## SRXN1, Sulfiredoxin-1 in Homo sapiens (entries 1 to 202 of 405)

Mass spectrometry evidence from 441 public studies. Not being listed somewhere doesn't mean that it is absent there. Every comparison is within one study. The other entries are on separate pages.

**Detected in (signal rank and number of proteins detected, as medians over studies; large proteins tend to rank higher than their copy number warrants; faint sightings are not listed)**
H460 cells — no. 470 of 3000 (1 study)
VL-17A cells — no. 690 of 6100 (1 study)
epithelial cells — no. 480 of 2900 (1 study)
A549-ACE2 cells (Homo sapiens with Severe acute respiratory syndrome-related coronavirus) — no. 820 of 5700 (1 study)
Huh1 cells — no. 1100 of 5900 (2 studies, 430 to 1800)
motor cortex — no. 820 of 3000 (1 study)
colon cancer cells — no. 1200 of 6100 (1 study)
foreskin fibroblasts — no. 800 of 2600 (1 study)
Caki-2 cells — no. 910 of 3300 (1 study)
SK-BR-3 cells — no. 1100 of 4500 (2 studies, 780 to 1400)
MFM223 and MDA-MB-231 cells — no. 1400 of 6900 (1 study)
DU145 cells — no. 1300 of 6200 (2 studies, 720 to 1900)
red blood cells — no. 490 of 840 (3 studies, 470 to 510)
A549 cells (Homo sapiens with Severe acute respiratory syndrome coronavirus 2) — no. 1200 of 4100 (4 studies, 800 to 2100)
H1944 cells — no. 970 of 2700 (1 study)
reticulocytes — no. 670 of 1200 (1 study)
HPDE cells — no. 1100 of 2500 (1 study)
SW1463 cells — no. 2100 of 8600 (1 study)
pericytes (Homo sapiens with Severe acute respiratory syndrome coronavirus 2) — no. 1800 of 6500 (1 study)
urothelial tumoroids — no. 1400 of 3800 (1 study)
HepaRG cells — no. 1100 of 2200 (3 studies, 900 to 1200)
urothelial tumor cells — no. 1400 of 3700 (1 study)
A549 cells — no. 1800 of 6300 (27 studies, middle half 1100 to 2600)
H4 cells — no. 1700 of 5100 (1 study)
skin fibroblasts — no. 1900 of 6800 (2 studies, 1700 to 2100)
bone marrow reticulocytes — no. 980 of 1700 (1 study)
WM-266-4 cells — no. 1200 of 2500 (1 study)
alveolar type 2 epithelial cells — no. 1200 of 2600 (1 study)
EA.hy926 cells — no. 2200 of 7900 (2 studies, 1700 to 2600)
granulosa cells — no. 1800 of 5700 (1 study)
PL45 cells — no. 1200 of 2500 (1 study)
A549 cells (Homo sapiens with Simian adenovirus Y25 with Severe acute respiratory syndrome coronavirus 2) — no. 2000 of 6400 (1 study)
SCC61 cells — no. 1400 of 3300 (1 study)
lung adenocarcinoma cells — no. 2100 of 7100 (2 studies, 1900 to 2400)
pericytes (Homo sapiens with Human immunodeficiency virus 1 with Severe acute respiratory syndrome coronavirus 2) — no. 2000 of 6500 (1 study)
A549 cells (Homo sapiens with Influenza A virus) — no. 2100 of 7100 (4 studies, 1800 to 5900)
MDA-MB-436 cells — no. 1000 of 1600 (1 study)
BJ-5ta cells — no. 2000 of 6400 (1 study)
OV81.2 cells — no. 2200 of 7200 (1 study)
HFF-1 cells (Homo sapiens with Monkeypox virus) — no. 1400 of 3000 (1 study)
NCI-H2030 cells — no. 2000 of 5600 (2 studies, 1600 to 2300)
SUM159PT cells — no. 2000 of 5500 (3 studies, 1900 to 2600)
synovial fibroblasts — no. 1700 of 4100 (2 studies, 870 to 2500)
jejunal enteroids — no. 2200 of 6700 (1 study)
umbilical vein endothelial cells — no. 2100 of 6200 (2 studies, 1800 to 2500)
BxPC-3 cells — no. 1300 of 2400 (1 study)
K029A cells — no. 2200 of 6300 (1 study)
U2OS cells — no. 2300 of 6700 (11 studies, middle half 2000 to 3400)
LNCaP cells — no. 2200 of 6300 (4 studies, 1900 to 2900)
intrahepatic cholangiocarcinoma cell lines — no. 1500 of 2700 (1 study)
primary hepatocytes — no. 2100 of 5400 (2 studies, 2000 to 2100)
MCF10A cells — no. 2400 of 7400 (3 studies, 1800 to 4800)
hepatocyte-like cells — no. 1600 of 3300 (1 study)
A431 cells — no. 2300 of 6200 (4 studies, 1100 to 2900)
A549-ACE2 cells — no. 2200 of 5400 (2 studies, 800 to 3500)
A549-ACE2 cells (Homo sapiens with Severe acute respiratory syndrome coronavirus 2) — no. 2200 of 5400 (2 studies, 770 to 3500)
Huh7 cells — no. 2600 of 7600 (7 studies, 1800 to 6500)
U251 cells — no. 2200 of 5400 (3 studies, 2000 to 3100)
HepG2 cells — no. 2500 of 7200 (15 studies, middle half 1900 to 3000)
mammary xenograft tumor (Homo sapiens with Mus musculus) — no. 2700 of 8100 (1 study)
Flp-In 293 cells — no. 2700 of 7700 (1 study)
JHOC-5 cells — no. 2500 of 6900 (2 studies, 1800 to 3300)
trophectoderm-like cells — no. 2900 of 8600 (1 study)
low-grade serous ovarian carcinoma cell lines — no. 2300 of 5500 (1 study)
hTERT RPE-1 cells — no. 2400 of 6100 (2 studies, 2200 to 2600)
OE33 cells — no. 2300 of 5500 (1 study)
skin organoid epidermis — no. 2600 of 7100 (1 study)
2-cell embryo — no. 2500 of 6100 (1 study)
Merkel cell carcinoma xenograft tumor (Homo sapiens with Mus musculus) — no. 3300 of 11000 (1 study)
T47D cells — no. 2500 of 5900 (3 studies, 1700 to 4100)
Huh-7 Lunet cells — no. 1700 of 2700 (1 study)
prostate cancer cells — no. 2900 of 8400 (2 studies, 2900 to 3000)
SW48 cells — no. 1900 of 3400 (1 study)
Caco-2 cells (Homo sapiens with Severe acute respiratory syndrome coronavirus 2) — no. 2300 of 4900 (1 study)
pericytes — no. 2600 of 6500 (1 study)
NCI-H1975 cells — no. 2900 of 7900 (1 study)
RKO cells — no. 2700 of 6500 (6 studies, 1400 to 4700)
HCT116 cells — no. 2600 of 5900 (26 studies, middle half 2000 to 3100)
pancreatic islets — no. 2200 of 4100 (2 studies, 2000 to 2300)
skeletal muscle myotubes — no. 2000 of 3600 (1 study)
liver spheroids — no. 2600 of 5900 (1 study)
H4 neuroglioma cells — no. 2000 of 3500 (1 study)
HUVEC-CS cells — no. 2600 of 5900 (1 study)
AC16 cells (Homo sapiens with Severe acute respiratory syndrome coronavirus 2) — no. 2300 of 4400 (1 study)
IGROV1 cells — no. 2500 of 5200 (1 study)
UM-UC-3 cells — no. 2500 of 5200 (1 study)
colon — no. 2100 of 3500 (2 studies, 1000 to 3100)
SK-OV-3 cells — no. 2400 of 4800 (3 studies, 1900 to 3000)
HAP1 cells — no. 3100 of 8100 (4 studies, 2500 to 4400)
bronchial epithelial cells — no. 2600 of 5500 (1 study)
HPNE cells — no. 2500 of 4900 (1 study)
SQ20B cells — no. 2000 of 3200 (1 study)
T-REx-293 cells — no. 3300 of 8900 (1 study)
MelJuSo cells — no. 2900 of 6700 (1 study)
SNU-387 cells — no. 2800 of 6300 (2 studies, 2300 to 3400)
HGEK-16 gingival keratinocytes (Homo sapiens with Aggregatibacter actinomycetemcomitans) — no. 2000 of 3300 (1 study)
PC-3 cells — no. 3000 of 7200 (6 studies, 1700 to 3500)
A431/CCKBR cells — no. 2100 of 3500 (1 study)
bronchial epithelial cells (Homo sapiens with Severe acute respiratory syndrome-related coronavirus) — no. 2700 of 5400 (1 study)
hepatic progenitor cells — no. 2100 of 3400 (1 study)
hepatocyte spheroids — no. 2000 of 3100 (2 studies, 1900 to 2200)
HFF-1 cells — no. 2300 of 4000 (3 studies, 1500 to 3800)
HGEK-16 gingival keratinocytes (Homo sapiens with Aggregatibacter aphrophilus) — no. 2100 of 3300 (1 study)
Huh7 cells (Homo sapiens with Severe acute respiratory syndrome coronavirus 2) — no. 2800 of 5900 (2 studies, 950 to 4700)
Capan-2 cells — no. 2600 of 4900 (1 study)
bone marrow mesenchymal stromal cells — no. 2800 of 5800 (1 study)
ABC-1 cells — no. 2100 of 3300 (1 study)
A549 cells (Homo sapiens with Human adenovirus C serotype 5) — no. 2800 of 5600 (1 study)
SW480 cells — no. 3400 of 8500 (3 studies, 2800 to 4700)
HGEK-16 gingival keratinocytes (Homo sapiens with Aggregatibacter aphrophilus with Aggregatibacter actinomycetemcomitans) — no. 2100 of 3300 (1 study)
WM239A cells — no. 3200 of 7200 (1 study)
jejunal mucosa — no. 3000 of 6400 (1 study)
macrophages — no. 2300 of 3900 (1 study)
HFFF-TERT fibroblasts (Homo sapiens with human cytomegalovirus) — no. 2800 of 5800 (1 study)
colorectal tumor — no. 3400 of 8000 (2 studies, 1700 to 5000)
DLD-1 cells — no. 2600 of 4600 (5 studies, 1900 to 3500)
jejunal enterocytes — no. 3000 of 6200 (1 study)
cultured adipocytes — no. 2900 of 6000 (1 study)
A375 cells — no. 3000 of 6500 (8 studies, middle half 2400 to 3700)
LX-2 cells — no. 3200 of 7300 (2 studies, 2400 to 4000)
SK-MEL-239 cells — no. 2600 of 4700 (1 study)
monocyte-derived macrophages — no. 2900 of 5700 (4 studies, 1900 to 3500)
HaCaT cells — no. 3200 of 7100 (4 studies, 1700 to 3900)
tumor pericytes — no. 2900 of 5600 (1 study)
LS174T cells — no. 2600 of 4700 (2 studies, 2100 to 3100)
dermal fibroblasts — no. 3200 of 7100 (2 studies, 2100 to 4400)
brown adipocytes — no. 2100 of 3100 (1 study)
GAMG cells — no. 3200 of 7000 (2 studies, 1900 to 4600)
22Rv1 cells — no. 3100 of 6300 (4 studies, 2000 to 4500)
A549-hACE2 cells (Homo sapiens with Severe acute respiratory syndrome coronavirus 2) — no. 3200 of 6700 (1 study)
EBC-1 cells — no. 2700 of 5000 (2 studies, 1200 to 4300)
AsPC-1 cells — no. 2800 of 5300 (2 studies, 2700 to 3000)
JSQ-3 cells — no. 2200 of 3300 (1 study)
AGS cells — no. 2800 of 5300 (3 studies, 1700 to 3400)
parietal cortex — no. 2400 of 3700 (1 study)
NCI-H23 cells — no. 3000 of 6100 (2 studies, 2300 to 3700)
ECRF24 cells — no. 2200 of 3300 (1 study)
MCF-7 cells — no. 3200 of 6700 (14 studies, middle half 2700 to 3700)
bronchial epithelial cells (Homo sapiens with Severe acute respiratory syndrome coronavirus 2) — no. 2900 of 5400 (1 study)
MDA-MB-231 cells — no. 3000 of 5900 (14 studies, middle half 2500 to 3800)
pancreatic cancer cells — no. 3300 of 7000 (2 studies, 2500 to 4200)
SK-MEL-147 cells — no. 3500 of 8000 (1 study)
BT40 cells — no. 2700 of 4600 (1 study)
A-498 cells — no. 2900 of 5300 (2 studies, 1600 to 4300)
A549-hACE2 cells — no. 3300 of 6700 (1 study)
LNCaP AI cells — no. 3300 of 6700 (1 study)
MIA PaCa-2 cells — no. 3200 of 6100 (9 studies, middle half 3000 to 3800)
gastric cancer cell lines — no. 3500 of 7500 (1 study)
melanoma cells — no. 3500 of 7400 (1 study)
lymphoma cell lines — no. 3900 of 9100 (1 study)
esophagus — no. 2800 of 4700 (2 studies, 2400 to 3300)
fibroblasts (Homo sapiens with human cytomegalovirus) — no. 3400 of 6600 (1 study)
cancer cell lines — no. 3500 of 6900 (2 studies, 3400 to 3600)
HMC3 cells — no. 3800 of 8200 (1 study)
BLM cells — no. 3700 of 7700 (1 study)
H1299 cells — no. 3600 of 7500 (2 studies, 3400 to 3800)
ES-2 cells — no. 2900 of 4800 (1 study)
articular chondrocytes — no. 3600 of 7200 (1 study)
RPE1 cells — no. 2800 of 4300 (2 studies, 2100 to 3400)
HK-2 cells (Homo sapiens with Severe acute respiratory syndrome coronavirus 2) — no. 2800 of 4300 (1 study)
T24 cells — no. 3200 of 5700 (3 studies, 1400 to 3700)
keratinocytes — no. 2700 of 4000 (1 study)
A2780 cells — no. 3700 of 7600 (2 studies, 3600 to 3900)
HEK293A cells — no. 2800 of 4400 (1 study)
KG-1a cells — no. 3300 of 6000 (1 study)
HEK293T cells — no. 3700 of 7200 (17 studies, middle half 2400 to 3900)
kidney tubules — no. 3100 of 5000 (1 study)
skull bone marrow — no. 2900 of 4300 (1 study)
HEK293 cells — no. 3700 of 7100 (22 studies, middle half 2800 to 5000)
HT-1080 cells — no. 3600 of 6900 (2 studies, 2500 to 4800)
HPAF-II cells — no. 3100 of 4900 (1 study)
lung — no. 4300 of 9800 (2 studies, 3800 to 4900)
iPSC-derived myoblasts — no. 3300 of 5700 (1 study)
cholangiocytes — no. 3800 of 7500 (1 study)
dermal microvascular endothelial cells — no. 3600 of 6700 (2 studies, 2700 to 4400)
myocardium — no. 3400 of 6000 (1 study)
SK-MEL-2 cells — no. 3600 of 6600 (1 study)
germinal vesicle oocytes — no. 3400 of 6000 (1 study)
LPS141 cells — no. 4100 of 8200 (1 study)
skull — no. 3200 of 5100 (1 study)
N/TERT keratinocytes — no. 3100 of 4700 (1 study)
brain microvascular endothelial cells — no. 3700 of 6500 (2 studies, 3500 to 3800)
vertebra — no. 3400 of 5700 (1 study)
cervical squamous cell carcinoma cells — no. 3600 of 6300 (1 study)
right atrium — no. 3300 of 5200 (2 studies)
KG-1 cells — no. 3600 of 6000 (1 study)
HT-29 cells — no. 4200 of 8300 (4 studies, 3100 to 4800)
K562 cells — no. 3800 of 6700 (2 studies, 2500 to 5000)
MOLM-13 cells — no. 3800 of 6600 (2 studies, 2500 to 5100)
GP2d cells — no. 3700 of 6200 (1 study)
CaOV3 cells — no. 3300 of 5000 (1 study)
U-937 cells — no. 3600 of 5800 (1 study)
BT-474 cells — no. 4200 of 8000 (2 studies, 2900 to 5500)
LP-1 cells — no. 4300 of 8100 (1 study)
U-87 MG cells — no. 4200 of 7900 (2 studies, 3400 to 5100)
renal proximal tubular epithelial cells (Homo sapiens with BK polyomavirus) — no. 3800 of 6400 (1 study)
iPSC-derived cardiomyocytes — no. 3900 of 6500 (1 study)
LM3 cells — no. 3500 of 5300 (1 study)
left atrium — no. 3500 of 5300 (1 study)
HEK293 Flp-In cells — no. 4400 of 8400 (1 study)
bladder cancer cell lines — no. 3400 of 4900 (1 study)
left ventricle — no. 3400 of 5000 (1 study)